**Coatomer subunit epsilon (SEC28), Saccharomyces cerevisiae [P40509]**

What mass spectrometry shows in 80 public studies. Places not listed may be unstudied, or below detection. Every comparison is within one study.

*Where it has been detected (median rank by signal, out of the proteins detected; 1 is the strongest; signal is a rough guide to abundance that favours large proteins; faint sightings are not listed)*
* cultured cells  #880 of 3200 (71 studies, middle half 680 to 1300)
* colonies  #900 of 2500 (1 study)
* meiotic cells  #960 of 2600 (1 study)

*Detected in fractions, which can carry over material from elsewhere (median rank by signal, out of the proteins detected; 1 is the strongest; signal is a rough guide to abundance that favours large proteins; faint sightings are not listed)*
* cultured cells, ribosomes  #460 of 1900 (1 study)
* cultured cells, ER membranes, Rtn1 immunoisolation  #450 of 1600 (1 study)
* cultured cells, mitochondria  #620 of 3000 (1 study)
* cultured cells, cytosol  #640 of 2600 (1 study)
* cultured cells, soluble fraction  #720 of 2700 (2 studies, 650 to 800)
* cultured cells, 24,000 g pellet  #830 of 3400 (1 study)
* cultured cells, 78,000 g pellet  #760 of 2800 (1 study)
* cultured cells, nucleus  #890 of 3300 (1 study)
* cultured cells, chromatin  #1100 of 4600 (1 study)

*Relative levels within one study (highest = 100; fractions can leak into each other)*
* fractions of cultured cells: ER membranes, Rtn1 immunoisolation 100, carbonate-washed membranes 18, whole 18, crude membranes 11
* fractions of cultured cells: cytosol 100, 24,000 g pellet 72, 1,000 g pellet 63, 78,000 g pellet 61, down to 6,000 g pellet 47

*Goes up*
* 42 °C for 60 min vs 25 °C, Hsf1-depleted Msn2/4-deleted cells — Saccharomyces cerevisiae cells — 2.1x (n=3)
* 37 °C for 60 min vs 25 °C, Hsf1-depleted Msn2/4-deleted cells — Saccharomyces cerevisiae cells — 2.7x (n=3)
* Hsf1 depletion with Msn2/Msn4 deletion vs wild type, at 37 °C for 60 min — Saccharomyces cerevisiae cells — 2.8x (n=3)
* Hsf1 depletion with Msn2/Msn4 deletion vs control strain, at 37 °C for 30 min — Saccharomyces cerevisiae anchor-away strain cells — 1.7x (n=3)

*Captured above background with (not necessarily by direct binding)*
* Pat1-TAP pull-down vs total extract — TAP-tag purifications from Saccharomyces cerevisiae cells vs total protein extract of Saccharomyces cerevisiae cells — 3.8x (n=3)
* FLAG-tagged Jlp2 pull-down vs HA-tagged Jlp2 control — anti-FLAG pull-downs from Saccharomyces cerevisiae cells — 5.8x (n=4)

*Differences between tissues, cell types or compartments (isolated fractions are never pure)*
* Elo3-isolated ER membranes vs whole cell lysate — Saccharomyces cerevisiae cells expressing Elo3 bait grown in SCD complete medium — 3.3x lower (n=3)
* Rtn1-isolated ER membranes vs whole cell lysate — Saccharomyces cerevisiae cells expressing Rtn1 bait grown in SCD complete medium — 3.1x lower (n=3)